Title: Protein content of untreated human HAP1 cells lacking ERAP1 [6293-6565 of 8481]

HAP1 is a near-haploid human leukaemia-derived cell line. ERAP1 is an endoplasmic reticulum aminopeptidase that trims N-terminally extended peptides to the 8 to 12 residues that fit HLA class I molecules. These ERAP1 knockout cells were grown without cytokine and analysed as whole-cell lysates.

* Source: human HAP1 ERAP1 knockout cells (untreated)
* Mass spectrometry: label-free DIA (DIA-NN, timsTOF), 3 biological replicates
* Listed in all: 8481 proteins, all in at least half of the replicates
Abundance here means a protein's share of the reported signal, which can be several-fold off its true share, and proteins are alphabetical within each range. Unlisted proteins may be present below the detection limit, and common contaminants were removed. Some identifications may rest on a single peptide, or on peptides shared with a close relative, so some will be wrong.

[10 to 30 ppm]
* ABL2, Tyrosine-protein kinase ABL2
* ACD, Adrenocortical dysplasia protein homolog
* ACP6, Lysophosphatidic acid phosphatase type 6
* AFTPH, Aftiphilin
* AGPAT2, 1-acyl-sn-glycerol-3-phosphate acyltransferase beta
* ALAD, Delta-aminolevulinic acid dehydratase
* ALPK1, Alpha-protein kinase 1
* AMOTL1, Angiomotin-like protein 1
* ANKRD13A, Ankyrin repeat domain-containing protein 13A
* ANKRD54, Ankyrin repeat domain-containing protein 54
* ANKS3, Ankyrin repeat and SAM domain-containing protein 3
* APBA2, Amyloid-beta A4 precursor protein-binding family A member 2
* APOE, Apolipoprotein E
* ARL14EP, ARL14 effector protein
* ARRDC1, Arrestin domain-containing protein 1
* ASB14, Ankyrin repeat and SOCS box protein 14
* ATP5F1E/ATP5F1EP2, ATP synthase F(1) complex subunit epsilon, mitochondrial
* B4GALT2, Beta-1,4-galactosyltransferase 2
* B4GALT5, Beta-1,4-galactosyltransferase 5
* BBLN, Bublin coiled-coil protein
* BCAP29, B-cell receptor-associated protein 29
* BCL2L12, Bcl-2-like protein 12
* BCL9, B-cell CLL/lymphoma 9 protein
* BET1, BET1 homolog
* BET1L, BET1-like protein
* BLZF1, Golgin-45
* BRD9, Bromodomain-containing protein 9
* C15orf40, UPF0235 protein C15orf40
* C3orf38, Uncharacterized protein C3orf38
* C6orf89, Bombesin receptor-activated protein C6orf89
* CACNB3, Voltage-dependent L-type calcium channel subunit beta-3
* CARD19, Caspase recruitment domain-containing protein 19
* CCNC, Cyclin-C
* CCND1, G1/S-specific cyclin-D1
* CDH10, Cadherin-10
* CDK16, Cyclin-dependent kinase 16
* CDPF1, Cysteine-rich DPF motif domain-containing protein 1
* CDR2, Cerebellar degeneration-related protein 2
* CELSR2, Cadherin EGF LAG seven-pass G-type receptor 2
* CENPP, Centromere protein P
* CETN3, Centrin-3
* CHD5, Chromodomain-helicase-DNA-binding protein 5
* CHD9, Chromodomain-helicase-DNA-binding protein 9
* CHN1, N-chimaerin
* CHSY1, Chondroitin sulfate synthase 1
* COMMD5, COMM domain-containing protein 5
* COX7C, Cytochrome c oxidase subunit 7C, mitochondrial
* CRIP2, Cysteine-rich protein 2
* CRLF1, Cytokine receptor-like factor 1
* CRTC3, CREB-regulated transcription coactivator 3
* CSNK1G2, Casein kinase I isoform gamma-2
* CTSL, Procathepsin L
* CTSV, Cathepsin L2
* CYP20A1, Cytochrome P450 20A1
* CYTH1, Cytohesin-1
* DCHS1, Protocadherin-16
* DEGS1, Sphingolipid delta(4)-desaturase DES1
* DENND11, DENN domain-containing protein 11
* DGKE, Diacylglycerol kinase epsilon
* DNM1, Dynamin-1
* DNMT3B, DNA (cytosine-5)-methyltransferase 3B
* E2F3, Transcription factor E2F3
* EAPP, E2F-associated phosphoprotein
* ELF4, ETS-related transcription factor Elf-4
* EPG5, Ectopic P granules protein 5 homolog
* ERCC6, DNA excision repair protein ERCC-6
* ERCC8, DNA excision repair protein ERCC-8
* ERVK-24, Endogenous retrovirus group K member 24 Gag polyprotein
* EXPH5, Exophilin-5
* FAAP100, Fanconi anemia core complex-associated protein 100
* FAM118B, Protein FAM118B
* FAM32A, Protein FAM32A
* FANCB, Fanconi anemia group B protein
* FBXO42, F-box only protein 42
* FBXW4, F-box/WD repeat-containing protein 4
* FCSK, L-fucose kinase
* FEZ2, Fasciculation and elongation protein zeta-2
* FGFRL1, Fibroblast growth factor receptor-like 1
* FHIP2A, FHF complex subunit HOOK interacting protein 2A
* FHOD3, FH1/FH2 domain-containing protein 3
* FIG4, Polyphosphoinositide phosphatase
* FOXA1, Hepatocyte nuclear factor 3-alpha
* FRMD8, FERM domain-containing protein 8
* GAS2L1, GAS2-like protein 1
* GGA3, ADP-ribosylation factor-binding protein GGA3
* GLCCI1, Glucocorticoid-induced transcript 1 protein
* GMIP, GEM-interacting protein
* GRM1, Metabotropic glutamate receptor 1
* GSTM2, Glutathione S-transferase Mu 2
* GTF2A2, Transcription initiation factor IIA subunit 2
* GYPC, Glycophorin-C
* H1-6, Histone H1t
* HACD2, Very-long-chain (3R)-3-hydroxyacyl-CoA dehydratase 2
* HDAC4, Histone deacetylase 4
* HDAC8, Histone deacetylase 8
* HDDC3, Guanosine-3',5'-bis(diphosphate) 3'-pyrophosphohydrolase MESH1
* HELB, DNA helicase B
* HIGD1A, HIG1 domain family member 1A, mitochondrial
* HSCB, Iron-sulfur cluster co-chaperone protein HscB
* HSPBAP1, HSPB1-associated protein 1
* HUS1, Checkpoint protein HUS1
* HVCN1, Voltage-gated hydrogen channel 1
* ICE1, Little elongation complex subunit 1
* IFT140, Intraflagellar transport protein 140 homolog
* IFT88, Intraflagellar transport protein 88 homolog
* IL17RA, Interleukin-17 receptor A
* INPP5A, Inositol polyphosphate-5-phosphatase A
* ISL2, Insulin gene enhancer protein ISL-2
* JADE1, Protein Jade-1
* JAG1, Protein jagged-1
* JAG2, Protein jagged-2
* KANSL3, KAT8 regulatory NSL complex subunit 3
* KAT14, Cysteine-rich protein 2-binding protein
* KATNAL1, Katanin p60 ATPase-containing subunit A-like 1
* KIAA0586, Protein TALPID3
* KLHDC2, Kelch domain-containing protein 2
* KMT2C, Histone-lysine N-methyltransferase 2C
* LMBR1, Limb region 1 protein homolog
* LPGAT1, Acyl-CoA:lysophosphatidylglycerol acyltransferase 1
* LRP4, Low-density lipoprotein receptor-related protein 4
* LRP6, Low-density lipoprotein receptor-related protein 6
* LSM10, U7 snRNA-associated Sm-like protein LSm10
* MAP3K1, Mitogen-activated protein kinase kinase kinase 1
* MAPKAP1, Target of rapamycin complex 2 subunit MAPKAP1
* MAST4, Microtubule-associated serine/threonine-protein kinase 4
* MBLAC1, Metallo-beta-lactamase domain-containing protein 1
* MEF2D, Myocyte-specific enhancer factor 2D
* MEGF9, Multiple epidermal growth factor-like domains protein 9
* MEIOC, Meiosis-specific coiled-coil domain-containing protein MEIOC
* MEX3B, RNA-binding protein MEX3B
* MICU2, Calcium uptake protein 2, mitochondrial
* MLYCD, Malonyl-CoA decarboxylase, mitochondrial
* MMADHC, Cobalamin trafficking protein CblD
* MOB3A, MOB kinase activator 3A
* MOCS1, Molybdenum cofactor biosynthesis protein 1
* MRM2, rRNA methyltransferase 2, mitochondrial
* MSRB2, Methionine-R-sulfoxide reductase B2, mitochondrial
* MYBL2, Myb-related protein B
* MYLK, Myosin light chain kinase, smooth muscle
* NAB2, NGFI-A-binding protein 2
* NBEAL2, Neurobeachin-like protein 2
* NBR1, Next to BRCA1 gene 1 protein
* NEK1, Serine/threonine-protein kinase Nek1
* NFKBIB, NF-kappa-B inhibitor beta
* NID1, Nidogen-1
* NME6, Nucleoside diphosphate kinase 6
* NOTCH3, Neurogenic locus notch homolog protein 3
* NRDE2, Nuclear exosome regulator NRDE2
* NTAQ1, Protein N-terminal glutamine amidohydrolase
* OGFOD3, 2-oxoglutarate and iron-dependent oxygenase domain-containing protein 3
* ORC1, Origin recognition complex subunit 1
* OTUD7B, OTU domain-containing protein 7B
* PACC1, Proton-activated chloride channel
* PCGF5, Polycomb group RING finger protein 5
* PCMTD2, Protein-L-isoaspartate O-methyltransferase domain-containing protein 2
* PDK1, [Pyruvate dehydrogenase (acetyl-transferring)] kinase isozyme 1, mitochondrial
* PET100, Protein PET100 homolog, mitochondrial
* PEX12, Peroxisome assembly protein 12
* PEX26, Peroxisome assembly protein 26
* PHAF1, Phagosome assembly factor 1
* PHC1, Polyhomeotic-like protein 1
* PHF20, PHD finger protein 20
* PIGH, Phosphatidylinositol N-acetylglucosaminyltransferase subunit H
* PIK3C2B, Phosphatidylinositol 4-phosphate 3-kinase C2 domain-containing subunit beta
* PIK3CB, Phosphatidylinositol 4,5-bisphosphate 3-kinase catalytic subunit beta isoform
* PITX1, Pituitary homeobox 1
* PLEKHA1, Pleckstrin homology domain-containing family A member 1
* PNISR, Arginine/serine-rich protein PNISR
* POLR2K, DNA-directed RNA polymerases I, II, and III subunit RPABC4
* PPM1L, Protein phosphatase 1L
* PPP1R14A, Protein phosphatase 1 regulatory subunit 14A
* PPP1R37, Protein phosphatase 1 regulatory subunit 37
* PPP1R3D, Protein phosphatase 1 regulatory subunit 3D
* PRDM15, PR domain zinc finger protein 15
* PRKCE, Protein kinase C epsilon type
* PRR12, Proline-rich protein 12
* PTPN14, Tyrosine-protein phosphatase non-receptor type 14
* PUS10, tRNA pseudouridine synthase Pus10
* PWWP3A, PWWP domain-containing DNA repair factor 3A
* R3HCC1L, Coiled-coil domain-containing protein R3HCC1L
* RAB43, Ras-related protein Rab-43
* RABIF, Guanine nucleotide exchange factor MSS4
* RAD17, Cell cycle checkpoint protein RAD17
* RADIL, Ras-associating and dilute domain-containing protein
* RALGAPA2, Ral GTPase-activating protein subunit alpha-2
* RAP1GAP2, Rap1 GTPase-activating protein 2
* RASSF3, Ras association domain-containing protein 3
* RBAK, RB-associated KRAB zinc finger protein
* RBM41, RNA-binding protein 41
* RBM45, RNA-binding protein 45
* RBM4B, RNA-binding protein 4B
* RFX3, Transcription factor RFX3
* RLIM, E3 ubiquitin-protein ligase RLIM
* RNPC3, RNA-binding region-containing protein 3
* RSPRY1, RING finger and SPRY domain-containing protein 1
* S100PBP, S100P-binding protein
* SASS6, Spindle assembly abnormal protein 6 homolog
* SBF2, Myotubularin-related protein 13
* SCAI, Protein SCAI
* SEC14L1, SEC14-like protein 1
* SECISBP2L, Selenocysteine insertion sequence-binding protein 2-like
* SEMA6A, Semaphorin-6A
* SEPHS2, Selenide, water dikinase 2
* SFMBT1, Scm-like with four MBT domains protein 1
* SH3BGRL2, SH3 domain-binding glutamic acid-rich-like protein 2
* SIK2, Serine/threonine-protein kinase SIK2
* SIMC1, SUMO-interacting motif-containing protein 1
* SIRPA, Tyrosine-protein phosphatase non-receptor type substrate 1
* SKA1, SKA complex subunit 1
* SLC25A32, Solute carrier family 25 member 32
* SLC26A2, Sulfate transporter
* SLC2A6, Solute carrier family 2, facilitated glucose transporter member 6
* SLC38A9, Neutral amino acid transporter 9
* SLC4A2, Anion exchange protein 2
* SLITRK5, SLIT and NTRK-like protein 5
* SMARCAL1, SWI/SNF-related matrix-associated actin-dependent regulator of chromatin subfamily A-like protein 1
* SNX14, Sorting nexin-14
* SNX15, Sorting nexin-15
* SP2, Transcription factor Sp2
* SPG7, Mitochondrial inner membrane m-AAA protease component paraplegin
* SPOP, Speckle-type POZ protein
* SPPL2B, Signal peptide peptidase-like 2B
* SVBP, Small vasohibin-binding protein
* TAF1A, TATA box-binding protein-associated factor RNA polymerase I subunit A
* TAF9, Transcription initiation factor TFIID subunit 9
* TAOK3, Serine/threonine-protein kinase TAO3
* TBC1D22B, TBC1 domain family member 22B
* TCIRG1, V-type proton ATPase 116 kDa subunit a 3
* TET2, Methylcytosine dioxygenase TET2
* TLK1, Serine/threonine-protein kinase tousled-like 1
* TMEM147, BOS complex subunit TMEM147
* TMEM35B, Transmembrane protein 35B
* TMEM9B, Transmembrane protein 9B
* TMPPE, Transmembrane protein with metallophosphoesterase domain
* TNFAIP2, Tumor necrosis factor alpha-induced protein 2
* TOM1L2, TOM1-like protein 2
* TPPP3, Tubulin polymerization-promoting protein family member 3
* TRAF7, E3 ubiquitin-protein ligase TRAF7
* TRIM14, Tripartite motif-containing protein 14
* TRIM41, E3 ubiquitin-protein ligase TRIM41
* TRMT13, tRNA:m(4)X modification enzyme TRM13 homolog
* TRMT2B, tRNA (uracil-5-)-methyltransferase homolog B
* TRMT61B, tRNA (adenine(58)-N(1))-methyltransferase, mitochondrial
* TTC21B, Tetratricopeptide repeat protein 21B
* TTPAL, Alpha-tocopherol transfer protein-like
* UBE2F, NEDD8-conjugating enzyme UBE2F
* UBE2J2, Ubiquitin-conjugating enzyme E2 J2
* UBTD2, Ubiquitin domain-containing protein 2
* VMA22, Vacuolar ATPase assembly protein VMA22
* VPS37A, Vacuolar protein sorting-associated protein 37A
* VPS37B, Vacuolar protein sorting-associated protein 37B
* VWA1, von Willebrand factor A domain-containing protein 1
* WASF3, Actin-binding protein WASF3
* WDR53, WD repeat-containing protein 53
* WDR62, WD repeat-containing protein 62
* WDSUB1, WD repeat, SAM and U-box domain-containing protein 1
* WEE1, Wee1-like protein kinase
* WNT5A, Protein Wnt-5a
* XPA, DNA repair protein complementing XP-A cells
* XYLT2, Xylosyltransferase 2
* YBEY, Endoribonuclease YbeY
* ZC2HC1A, Zinc finger C2HC domain-containing protein 1A
* ZFYVE1, Zinc finger FYVE domain-containing protein 1
* ZMIZ1, Zinc finger MIZ domain-containing protein 1
* ZMYM1, Zinc finger MYM-type protein 1
* ZNF511, Zinc finger protein 511
* ZNF574, Zinc finger protein 574
* ZNF580, Zinc finger protein 580
* ZNF595, Zinc finger protein 595
* ZNF710, Zinc finger protein 710
* ZNFX1, NFX1-type zinc finger-containing protein 1
* ZNHIT3, Zinc finger HIT domain-containing protein 3
* ZRANB3, DNA annealing helicase and endonuclease ZRANB3